## Bacteroides thetaiotaomicron BT_2758 (Phosphate-selective porin O and P) [Q8A445]

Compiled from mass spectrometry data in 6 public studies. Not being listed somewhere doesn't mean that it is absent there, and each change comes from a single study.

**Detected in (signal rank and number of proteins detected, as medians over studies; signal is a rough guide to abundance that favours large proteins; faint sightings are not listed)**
  cultured cells  no. 810 of 1900 (4 studies, 480 to 1400)
  cultured cells (Bacteroides thetaiotaomicron with Agathobacter rectalis)  no. 1300 of 2000 (1 study)

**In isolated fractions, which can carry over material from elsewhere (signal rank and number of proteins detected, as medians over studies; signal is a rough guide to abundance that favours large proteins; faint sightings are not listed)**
  cultured cells, outer membrane vesicles  no. 150 of 760 (1 study)
  cultured cells, membranes  no. 610 of 3200 (1 study)

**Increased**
  outer membrane vesicles from cultures of Bacteroides thetaiotaomicron VPI-5482 | glucose-6-phosphate dehydrogenase (BT1221) deletion vs wild type | 6.1-fold (n=5)
  whole cells of Bacteroides thetaiotaomicron VPI-5482 | BT1221 (G6PDH) deletion vs wild type | 11-fold (n=6)
  whole cells of Bacteroides thetaiotaomicron VPI-5482 | rokA (glucokinase) deletion vs wild type | 9.7-fold (n=5)
  whole cells of Bacteroides thetaiotaomicron VPI-5482 | rokA deletion in ppGpp0 background vs ppGpp0 alone | 5.6-fold (n=6)

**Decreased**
  total membrane fraction of Bacteroides thetaiotaomicron VPI-5482 cultured anaerobically in rich medium | bamH deletion vs wild type | 1.9-fold (n=3)
  whole cells of Bacteroides thetaiotaomicron VPI-5482 | ppGpp0 in rokA deletion vs rokA deletion alone | 1.6-fold (n=5)